Title: pcb-4, Probable proteasome subunit beta type-4 in Neurospora crassa

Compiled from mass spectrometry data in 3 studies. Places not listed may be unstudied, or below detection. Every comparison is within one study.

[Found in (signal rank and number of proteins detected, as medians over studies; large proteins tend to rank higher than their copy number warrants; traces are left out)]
cultured cells [#1000 of 3200 (2 studies, 910 to 1100)]
mycelium [#1400 of 3600 (1 study)]
conidia [#1600 of 3600 (1 study)]